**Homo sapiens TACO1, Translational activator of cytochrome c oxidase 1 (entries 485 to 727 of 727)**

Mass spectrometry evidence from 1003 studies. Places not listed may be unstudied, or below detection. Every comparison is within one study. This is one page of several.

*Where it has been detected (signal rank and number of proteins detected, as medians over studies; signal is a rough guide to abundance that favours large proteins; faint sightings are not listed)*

sperm — #3300 of 6800 (2 studies, 2600 to 4100)
iPSC-derived cardiomyocyte differentiation culture — #2700 of 4400 (1 study)
OCI-AML5 cells — #3100 of 5900 (1 study)
SK-MEL-2 cells — #3300 of 6600 (1 study)
Kasumi-1 cells — #2700 of 4500 (3 studies, 1300 to 2800)
A549-hACE2 cells — #3400 of 6700 (1 study)
KG-1 cells — #3200 of 6000 (1 study)
bone marrow mesenchymal stromal cells — #3100 of 5800 (1 study)
Merkel cell carcinoma xenograft tumor (Homo sapiens with Mus musculus) — #4300 of 11000 (1 study)
RC-K8 cells — #3700 of 7800 (1 study)
tonsil — #2900 of 5000 (1 study)
skin tumor — #3300 of 6500 (1 study)
hESC-derived organoids — #3500 of 7200 (1 study)
GP2d cells — #3300 of 6200 (1 study)
stem cell-derived cardiomyocyte aggregates — #2600 of 4000 (1 study)
lung endothelial cells — #3800 of 8500 (1 study)
cancer cell lines — #3500 of 6900 (2 studies, 3400 to 3600)
temporal artery — #2700 of 4200 (1 study)
myotubes — #2500 of 3700 (2 studies, 1700 to 3300)
pancreatic stellate cells — #2700 of 4200 (1 study)
SUM159PT cells — #3300 of 6000 (4 studies, 2500 to 4000)
pelvis — #3100 of 5400 (1 study)
iPSC-derived cortical neurons — #3100 of 5500 (2 studies, 2400 to 3800)
RS4;11 cells — #3300 of 5800 (1 study)
brainstem — #2700 of 4000 (1 study)
embryoid bodies — #3700 of 7200 (1 study)
iPSC-derived cardioids — #2900 of 4600 (1 study)
fibroblasts (Homo sapiens with Human betaherpesvirus 5) — #3600 of 6900 (1 study)
AGS cells — #3100 of 5300 (3 studies, 3100 to 3800)
cerebral organoids — #3600 of 7200 (4 studies, 3300 to 5400)
Panc 10.05 cells — #3200 of 5500 (1 study)
rectal cancer — #2700 of 4000 (1 study)
KM12 cells — #3200 of 5500 (2 studies, 2900 to 3600)
colorectal adenoma — #3100 of 5200 (2 studies, 2900 to 3400)
skin-derived mast cells — #2800 of 4100 (1 study)
AML blasts — #3300 of 5800 (2 studies, 2500 to 4200)
blastocyst — #3300 of 5800 (1 study)
SEM cells — #4000 of 8100 (1 study)
aortic endothelial cells — #4100 of 8600 (1 study)
peripheral blood AML blasts — #3300 of 5500 (1 study)
peripheral blood mononuclear cells — #3500 of 6300 (3 studies, 2900 to 3700)
hippocampal graft (Homo sapiens with Mus musculus) — #3900 of 7600 (1 study)
exocrine pancreas — #3400 of 5800 (2 studies, 2400 to 4300)
kidney endothelial cells — #4100 of 8500 (1 study)
LNCaP AI cells — #3700 of 6700 (1 study)
renal proximal tubular epithelial cells — #3600 of 6400 (1 study)
brain endothelial cells — #4100 of 8500 (1 study)
synovial fibroblasts — #3500 of 6000 (1 study)
KG-1a cells — #3500 of 6000 (1 study)
differentiated neural progenitor cells — #3400 of 5900 (1 study)
dermal fibroblasts — #3400 of 5900 (5 studies, 3000 to 3600)
DKFZ-BT66 cells — #3400 of 5700 (1 study)
BJ-5ta cells — #3600 of 6400 (1 study)
VCaP cells — #3600 of 6300 (2 studies, 3400 to 3700)
MDA-MB-231-LM2 cells — #3400 of 5600 (1 study)
MOLT-4 cells — #3200 of 5000 (1 study)
synovial membrane — #3800 of 7000 (1 study)
medulloblastoma — #4000 of 7700 (2 studies, 3500 to 4600)
renal proximal tubular epithelial cells (Homo sapiens with BK polyomavirus) — #3700 of 6400 (1 study)
CD8+ CAR-T cells — #3700 of 6400 (1 study)
testis — #3500 of 5700 (1 study)
colon — #3200 of 4800 (3 studies, 2900 to 3300)
liver endothelial cells — #4300 of 8400 (1 study)
cancer-associated fibroblasts — #3900 of 6700 (2 studies, 3700 to 4000)
iPSC-derived dopaminergic neurons — #4400 of 8800 (1 study)
blood outgrowth endothelial cells — #4300 of 8300 (1 study)
fibroblasts (Homo sapiens with Murine respirovirus) — #4000 of 7300 (1 study)
Hs 578T cells — #3600 of 5800 (1 study)
A549 cells (Homo sapiens with Simian adenovirus Y25 with Severe acute respiratory syndrome coronavirus 2) — #3800 of 6400 (1 study)
AsPC-1 cells — #3500 of 5300 (2 studies, 2500 to 4400)
NALM-6 cells — #4300 of 8100 (1 study)
gingival fibroblasts (Homo sapiens with Human alphaherpesvirus 1) — #3400 of 5200 (1 study)
dermal microvascular endothelial cells — #3800 of 6500 (1 study)
iPSC-derived neural cells — #4400 of 8300 (1 study)
ARPE-19 cells — #3900 of 6600 (2 studies, 3300 to 4500)
skull — #3400 of 5100 (1 study)
KBM-7 cells — #4200 of 7500 (1 study)
GSC456 glioblastoma stem cells — #4100 of 7000 (1 study)
bone marrow mesenchymal stem cells — #3600 of 5500 (2 studies, 2600 to 4600)
articular chondrocytes — #4200 of 7200 (1 study)
HFFF2 cells (Homo sapiens with Human betaherpesvirus 5) — #4000 of 6800 (1 study)
NB4 cells — #3800 of 6000 (1 study)
endothelial colony forming cells — #4500 of 8300 (1 study)
lung tumor — #4100 of 6600 (3 studies, 2000 to 4300)
Calu-3 cells (Homo sapiens with Severe acute respiratory syndrome coronavirus 2) — #4400 of 7400 (4 studies, 2100 to 4900)
medulloblastoma tumor — #4700 of 8300 (1 study)
HFFF2 cells — #4200 of 6700 (1 study)
pancreatic islets — #4300 of 6900 (1 study)
stem cell-derived cerebral organoids — #3900 of 5600 (1 study)
osteosarcoma cells — #4400 of 7100 (1 study)
Calu-3 cells — #4500 of 7400 (2 studies, 4500 to 4600)
iPSC-derived midbrain progenitor cells — #4300 of 6700 (1 study)
retinal pigment epithelium — #4500 of 7100 (1 study)
jejunal mucosa — #4300 of 6400 (1 study)
pancreatic tumor — #4900 of 8200 (2 studies, 4600 to 5100)
TIG-3 cells — #4500 of 6700 (1 study)
osteoblasts — #4700 of 7100 (1 study)
giant cell tumor of bone cells — #4800 of 7000 (1 study)
LM2 cells — #4900 of 7400 (1 study)
urothelial cells — #5100 of 7500 (1 study)
SNU-C5 cells (Homo sapiens with Escherichia coli) — #6100 of 9100 (1 study)

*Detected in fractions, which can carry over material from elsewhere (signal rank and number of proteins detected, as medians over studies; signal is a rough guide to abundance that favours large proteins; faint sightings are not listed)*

K562 cells, mitochondria — #150 of 3100 (1 study)
SH-SY5Y cells, mitochondria — #250 of 3000 (1 study)
HEK293 cells, mitochondria — #290 of 2900 (7 studies, 180 to 1500)
HAP1 cells, mitochondria — #280 of 2700 (1 study)
HEK293T cells, mitochondria — #300 of 2800 (3 studies, 140 to 470)
fibroblasts, mitochondria — #350 of 2300 (1 study)
HD-MB03 cells, nucleus — #430 of 2200 (1 study)
U2OS cells, mitochondria-enriched membranes — #620 of 3900 (1 study)
HEK293F cells, cytoplasm — #790 of 5700 (1 study)
brain, sarkosyl-insoluble fraction — #520 of 2500 (1 study)
U2OS cells, mitochondria — #490 of 2100 (1 study)
HEK293 cells, nucleoplasm — #680 of 3700 (2 studies, 650 to 700)
MDA-MB-231 cells, membranes — #780 of 4300 (1 study)
K562 cells, mitochondria soluble fraction — #580 of 2200 (1 study)
umbilical vein endothelial cells, mitochondria — #750 of 2900 (1 study)
PC-3 cells, membranes — #980 of 4600 (1 study)
U2OS cells, mitochondrial membranes — #880 of 3600 (1 study)
LAPC-4 cells, extracellular vesicles — #1100 of 5600 (1 study)
glioblastoma cells, mitochondria-associated membranes — #1500 of 7500 (1 study)
IMR-90 cells, insoluble fraction — #1500 of 7300 (1 study)
16HBE14o- cells, microvesicles — #1100 of 3800 (1 study)
HEK293 cells, soluble fraction — #1200 of 4200 (1 study)
HCT116 cells, nucleus — #1300 of 4700 (1 study)
naive pluripotent stem cells, chromatin — #1500 of 5600 (1 study)

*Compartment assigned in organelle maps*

mitochondrion — U2OS cells, NCI-H2009 cells, Flp-In 293 cells, MRC-5 cells, HFFF2 cells, fibroblasts, liver, HEK293 cells, SGBS adipocytes, iNeurons, iPSC-CMs, A549 cells

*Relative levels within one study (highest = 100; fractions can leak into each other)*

autonomic ganglia cancer cell lines 100, bone cancer cell lines 78, biliary tract cancer cell lines 77, prostate cancer cell lines 74, down to haematopoietic and lymphoid cancer cell lines 35
MCF7 cells 100, SK-BR-3 cells 90, LCC2 cells 81, HCC1954 cells 70, down to HCC1187 cells 43
MCF7 cells 100, MDA-MB-157 cells 63, HCC1419 cells 59, T47D cells 56, down to SUM149PT cells 30
hepatocytes 100, Kupffer cells 18, hepatic stellate cells 17, liver sinusoidal endothelial cells 11
HL-60 cells 100, OCI-AML3 cells 86, Mono-Mac-6 cells 80, MM6 cells 77, down to NB4 cells 33
SK-MEL-3 cells 100, SH-4 cells 92, SK-MEL-1 cells 91, G-361 cells 70, down to RPMI-7951 cells 43
KYSE-270 cells 100, SU.86.86 cells 67, TT cells 64, COR-L24 cells 40
NUGC cells 100, MKN cells 28, HFE cells 10
HEK293T cells 100, SK-N-AS cells 79, CAL-33 cells 60, Jurkat cells 47
HuH-1 cells 100, HepG2 cells 85, PLC/PRF/5 cells 67, Hep3B cells 49, down to SNU-387 cells 26
MCF7 cells 100, A431 cells 43, NCI-H1975 cells 31, K562 cells 29, down to Jurkat cells 17
Panc 10.05 cells 100, AsPC-1 cells 49, MIA PaCa-2 cells 45, PANC-1 cells 32, down to SW1990 cells 21
HuH-1 cells 100, HepG2 cells 84, PLC/PRF/5 cells 66, Hep3B cells 49, down to PH5CM-LTb1 cells 23
JHOC-5 cells 100, CaOV3 cells 81, ES-2 cells 76, OVSAHO cells 73, down to KURAMOCHI cells 48
MCF10A cells 100, MDA-MB-231 cells 42, BT-549 cells 35
fractions of HEK293T cells: REEP5-positive ER membrane vesicles 100, whole 61, microsomes 47
fractions of MDA-MB-231 cells: motile vesicles 100, blebbisomes 47, large extracellular vesicles 15, small extracellular vesicles 3

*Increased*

gemcitabine (20 nM, 24 h) vs untreated [human A375 melanoma cells]: 1.6× (n=3)
vemurafenib (24 h) vs untreated [human A375 melanoma cells]: 1.7× (n=3)
EBV infection (4 days) vs uninfected [primary B cells isolated from human peripheral blood and cultured]: 1.4× (n=3)
EBV infection (7 days) vs uninfected [primary B cells isolated from human peripheral blood and cultured]: 1.4× (n=3)
EBV infection (14 days) vs uninfected [primary B cells isolated from human peripheral blood and cultured]: 1.4× (n=3)
EBV infection (28 days) vs uninfected [primary B cells isolated from human peripheral blood and cultured]: 1.5× (n=3)
60 days of differentiation vs undifferentiated stem cells [human neocortex-derived neuroepithelial stem cell cultures]: 2× (n=3)
90 days of differentiation vs undifferentiated stem cells [human neocortex-derived neuroepithelial stem cell cultures]: 2.1× (n=3)
120 days of differentiation vs undifferentiated stem cells [human neocortex-derived neuroepithelial stem cell cultures]: 1.8× (n=2)
rosiglitazone vs solvent control [adipocytes differentiated in culture from stromal vascular fraction cells of human subcutaneous adipose tissue]: 4.3× (n=7)
day 12 of HC3X differentiation vs day 0 undifferentiated [human induced pluripotent stem cells undergoing hepatogenic differentiation]: 2× (n=4)
day 20 of HC3X differentiation vs day 0 undifferentiated [human induced pluripotent stem cells undergoing hepatogenic differentiation]: 2.8× (n=4)
narciclasine (24 h) vs DMSO [human HMC3 microglial cells]: 1.9× (n=3)
Torin2 (24 h) vs DMSO [human HMC3 microglial cells]: 2× (n=3)
25 µM mitragynine (24 h) vs DMSO vehicle [human HT-29 colorectal adenocarcinoma cells]: 1.9× (n=5)
50 µM mitragynine (24 h) vs DMSO vehicle [human HT-29 colorectal adenocarcinoma cells]: 1.6× (n=5)
PHLDA1 silencing vs control shRNA [human IMR-32 neuroblastoma cells stably transduced with shRNA lentivirus]: 1.6× (n=5)
day 1 vs day 0 of neuronal differentiation [H9 human embryonic stem cells differentiating into induced neurons by NGN2 induction]: 1.4× (n=2)
day 2 vs day 0 of neuronal differentiation [H9 human embryonic stem cells differentiating into induced neurons by NGN2 induction]: 1.3× (n=2)
day 4 vs day 0 of neuronal differentiation [H9 human embryonic stem cells differentiating into induced neurons by NGN2 induction]: 1.4× (n=2)
day 6 vs day 0 of neuronal differentiation [H9 human embryonic stem cells differentiating into induced neurons by NGN2 induction]: 1.4× (n=2)
day 60 vs day 5 of maturation, wild type [human iPSC-derived cardiomyocytes]: 2.1× (n=3)
day 60 vs day 5 of maturation, cTnC D65A mutant [human iPSC-derived cardiomyocytes]: 2.8× (n=3)
day 5 vs day 3 of doxycycline-induced NGN3 differentiation [human NGN3-inducible iPSC-derived neurons (NGN3m line) differentiated in culture]: 1.5× (n=3)
day 7 of differentiation vs day 0 iPSCs [human Ff-I01 iPSCs differentiated into hepatocyte-like cells in 2D culture]: 1.8× (n=3)
day 9 of differentiation vs day 0 iPSCs [human Ff-I01 iPSCs differentiated into hepatocyte-like cells in 2D culture]: 1.5× (n=3)
day 11 of differentiation vs day 0 iPSCs [human Ff-I01 iPSCs differentiated into hepatocyte-like cells in 2D culture]: 1.7× (n=3)
day 13 of differentiation vs day 0 iPSCs [human Ff-I01 iPSCs differentiated into hepatocyte-like cells in 2D culture]: 2.3× (n=3); this study has 2 more such comparisons
co-culture with neural progenitor cells vs spheroids alone [human MCF-7 breast cancer cells FACS-sorted from 3D spheroids]: 1.3× (n=4)
IGF1 supplementation vs none, day 7 of differentiation [primary human myotubes differentiated in culture from skeletal muscle myoblasts in serum-free medium]: 1.6× (n=4)
IGF1 supplementation vs none, day 8 of differentiation [primary human myotubes differentiated in culture from skeletal muscle myoblasts in serum-free medium]: 1.6× (n=4)
day 10 vs day 1 of differentiation, with IGF1 [primary human myotubes differentiated in culture from skeletal muscle myoblasts in serum-free medium]: 2.2× (n=4)
day 59 duct-like organoids vs day 13 pancreatic progenitors [pancreatic cells differentiated in vitro from human embryonic stem cell line HUES8]: 1.4× (n=3)
retinoic acid in 10% FBS for 6 days vs undifferentiated [human SH-SY5Y neuroblastoma cells]: 1.6× (n=3)
SW620 vs SW480 cells [human SW620 colorectal adenocarcinoma cells vs human SW480 colorectal adenocarcinoma cells]: 1.4× (n=3)
MVA infection (12 h) vs mock-infected (12 h) [PMA-differentiated human THP-1 macrophages]: 1.3× (n=2)
MVA infection with cytosine arabinoside (12 h) vs mock-infected (12 h) [PMA-differentiated human THP-1 macrophages]: 1.3× (n=2)
PMA-differentiated M0 macrophages vs undifferentiated THP-1 monocytes [PMA-differentiated human THP-1 macrophages vs human THP-1 cells]: 2.1× (n=3)

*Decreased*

prototypic OROV BeAn infection vs mock [brain organoids derived from human induced pluripotent stem cells]: 1.6× (n=3)
BT-549 triple-negative breast cancer cells vs non-tumorigenic MCF-10A cells [human BT-549 breast cancer cells vs human MCF-10A breast epithelial cells]: 2.6× (n=9)
hESC-macrophage engraftment vs no macrophages, day 14 [engineered cardiac microtissues from human embryonic stem cell-derived cardiomyocytes and fibroblasts]: 1.6× (n=9)
cerebral amyloid angiopathy vs non-demented controls (Braak 0-3) [frontal cortex tissue homogenates from human donors]: 1.8× (n=5)
5 µM FRB44 vs untreated [patient-derived GNS166 glioma stem cells cultured as adherent neural stem cell cultures]: 2.1× (n=4)
5 µM FRB56 vs untreated [patient-derived GNS166 glioma stem cells cultured as adherent neural stem cell cultures]: 1.8× (n=4)
MRPS27 knockout vs wild type [human HEK293 cells]: 2× (n=4)
HNF4A DNA-binding domain deletion vs wild type, at day 16 [immature hepatocytes (day 16 of differentiation) derived from human embryonic stem cells]: 1.5× (n=4)
elesclomol with CuCl2 vs vehicle (DMSO) [human HT-1080 fibrosarcoma cells]: 1.6× (n=3)
PSTK knockout vs wild type, both treated with BSO [human HT-1080 cells]: 1.7× (n=5)
ionizing radiation-induced senescence vs proliferating cells [human hTERT RPE-1 retinal pigment epithelial cells]: 1.5× (n=4)
day 7 of neuronal differentiation vs undifferentiated iPSCs [human KOLF2.1J iPSCs differentiated into neurons in culture]: 1.5× (n=5)
day 10 of neuronal differentiation vs undifferentiated iPSCs [human KOLF2.1J iPSCs differentiated into neurons in culture]: 1.7× (n=5)
day 14 of neuronal differentiation vs undifferentiated iPSCs [human KOLF2.1J iPSCs differentiated into neurons in culture]: 1.9× (n=5)
day 21 of neuronal differentiation vs undifferentiated iPSCs [human KOLF2.1J iPSCs differentiated into neurons in culture]: 1.7× (n=5)
day 28 of neuronal differentiation vs undifferentiated iPSCs [human KOLF2.1J iPSCs differentiated into neurons in culture]: 1.7× (n=5)
pitavastatin (24 h) vs DMSO [human K029A melanoma cells]: 1.5× (n=3)
chronic BRAF-inhibitor resistant vs parental, both DMSO-treated [human K029A melanoma cells]: 2.2× (n=3)
heat shock (0 h recovery) vs mock shock [NP-40-soluble proteins of human K562 cells]: 1.4× (n=3)
heat shock (3 h recovery) vs mock shock [NP-40-soluble proteins of human K562 cells]: 1.4× (n=3)
MYLIP knockdown vs non-targeting control [lysosomes isolated by Lyso-IP from human K562 CRISPRi cells (total lysosomal extract)]: 1.3× (n=3)
hypoxia (1% O2, 48 h) vs normoxia at day 20 [iPSC-derived kidney organoids at day 20 of differentiation]: 1.6× (n=4)
severe alcohol-related hepatitis vs healthy liver [RIPA-soluble protein fraction of human liver tissue]: 2.6× (n=11)
alcohol-related cirrhosis vs healthy liver [RIPA-soluble protein fraction of human liver tissue]: 2.1× (n=11)
TR-57 (150 nM, 48 h) vs DMSO vehicle [human MDA-MB-231 triple-negative breast cancer cells]: 3.9× (n=11)
MDA-MB-231 triple-negative breast cancer cells vs non-tumorigenic MCF-10A cells [human MDA-MB-231 breast cancer cells vs human MCF-10A breast epithelial cells]: 2.1× (n=9)
TA shRNA knockdown vs wild type (10 days) [human MKL-1 Merkel cell carcinoma cells]: 2× (n=3)
long-term zinc treatment vs untreated [human PC-3 prostate cancer cells]: 1.7× (n=3)
signet ring carcinoma cells vs non-cancerous epithelial cells [laser-microdissected cells from formalin-fixed prostate tissue of a patient with signet ring cell carcinoma]: 2.3× (n=3)
day 8 vs day 0 of neuronal induction, 3D culture [human ReNcell neural stem cells differentiated into neurons]: 1.3× (n=2)
day 18 vs day 0 of neuronal induction, 3D culture [human ReNcell neural stem cells differentiated into neurons]: 1.4× (n=2)
retinoic acid (7 days) vs vehicle [human SH-SY5Y neuroblastoma cells]: quantified only in vehicle 7 d (n=3)
differentiated vs undifferentiated, wild type [human SH-SY5Y neuroblastoma cells]: 2× (n=3)
MZ1-resistant vs parental [human SUM159 breast cancer cells]: 1.6× (n=4)

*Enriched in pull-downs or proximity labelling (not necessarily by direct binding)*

PU.1-BirA vs NLS-BirA [BirA fusion streptavidin pull-downs from human CTV-1 cells]: 5× (n=3)
HA lysosome IP vs FLAG control IP, both DMSO-treated [lysosome immunoprecipitates (LysoIP, HA-tagged) from patient-derived glioblastoma stem-like cells vs FLAG-tag control immunoprecipitates from patient-derived glioblastoma stem-like cells]: 2.7× (n=4)
UV crosslinked vs non-crosslinked [poly(A) RNA-bound proteins from mitochondria isolated from 4-thiouridine-labelled human HEK293e cells]: quantified only in crosslinked (n=3)
MTS-APEX2 labelling pull-down vs negative control [streptavidin pull-downs of biotin-labelled proteins from human HEK293 cells expressing mitochondrial matrix-targeted APEX2]: 9.5× (n=3)
anti-TOMM20 antibody vs control IgG [antibody-guided proximity-labeling pull-downs from human HEK293T cells]: 9.4× (n=3)
organic solvent extraction of cross-linked nucleic acid-protein complexes vs total cell lysate [human 293T cells]: 3.4× (n=3)
FAM134C homodimer pull-down vs Venus fragments alone [anti-GFP pull-downs from human HEK293T cells transiently expressing split-Venus fragments]: quantified only in FAM134C homodimer (n=3)
Af1521 beads vs empty beads, with wild-type PARP14 expressed [Af1521 macrodomain pull-downs from human HEK293T cells expressing YFP-PARP14 vs empty control-bead pull-downs from human HEK293T cells expressing YFP-PARP14]: quantified only in WT Af1521 (n=5, technical repeats)
Flag-p62 pull-down vs empty vector pull-down [anti-Flag pull-downs from human HEK293T cells]: quantified only in Flag-p62 (n=3)
EV RNA-tagged pull-down vs control, 3 h co-incubation [RNA-binding protein pull-downs from human Jurkat T cells co-incubated with EVs from RBE cells]: 4.2× (n=3)
GFP-TSPN6 pull-down vs GFP alone [anti-GFP pull-downs from human MCF-7 cells overexpressing GFP-tagged proteins vs anti-GFP pull-downs from human MCF-7 cells overexpressing GFP]: 13× (n=4)

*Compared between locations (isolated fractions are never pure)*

late vs early endosomes, infected without amphotericin B [Homo sapiens A549 cells]: 1.7× higher (n=3)
density fraction 7 (mitochondria-enriched EVs) vs fraction 4 (endo-lysosomal-enriched EVs) [extracellular vesicles isolated by density gradient from postmortem brain tissue of individuals with Alzheimer's disease]: 5.6× higher (n=8)
density fraction 8 vs fraction 1 [extracellular vesicles isolated by density gradient from postmortem brain tissue of individuals with Alzheimer's disease]: 14× higher (n=5)
membrane/organelle fraction vs cytosol, resting cells [Homo sapiens CD4+ T cells]: 4.1× higher (n=3)
nucleus vs cytoplasm in mock-infected cells [Homo sapiens cultured cells]: quantified only in mock cytoplasm (n=4)
nuclear fraction vs cytoplasmic fraction [Homo sapiens HEK293F cells]: 5.7× lower (n=4)
hepatic stellate cells vs hepatocytes [Homo sapiens]: 5.7× lower (n=3)
HepG2 cells vs PH5CH hepatocytes [Homo sapiens]: 2× higher (n=3)
Huh-7 Lunet hepatoma cells vs HEK293 cells [Homo sapiens]: 1.6× lower (n=4)
hiPS cells vs HEK293 cells, both carrying inducible KRAB-dCas9 [Homo sapiens]: 3.3× lower (n=3)
KURAMOCHI vs OVSAHO cells [Homo sapiens]: 1.5× lower (n=6)
KURAMOCHI vs CAOV3 cells [Homo sapiens]: 1.7× lower (n=6)
liver sinusoidal endothelial cells vs hepatocytes [Homo sapiens]: 9.4× lower (n=3)
MCF-7 vs HEK293 cells [Homo sapiens]: 2.1× higher (n=3)
MoVes vs small EVs [extracellular vesicles from human MDA-MB-231 breast cancer cells]: 34× higher (n=3)
nucleus vs whole cell input [human neural stem cells]: 1.5× higher (n=4)
nucleus vs cytosol [human neural stem cells]: 1.5× higher (n=4)